Equus caballus ISCU, iron-sulfur cluster assembly enzyme

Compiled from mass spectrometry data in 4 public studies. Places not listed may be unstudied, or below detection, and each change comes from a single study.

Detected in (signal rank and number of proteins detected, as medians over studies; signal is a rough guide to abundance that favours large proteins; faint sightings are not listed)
- left ventricle | no. 1400 of 3600 (2 studies, 980 to 1800)
- right atrium | no. 1600 of 3900 (2 studies, 1100 to 2100)
- right ventricle | no. 2000 of 4600 (1 study)
- left atrium | no. 1600 of 3100 (3 studies, 1200 to 1800)
- superficial digital flexor tendon | no. 2700 of 4600 (1 study)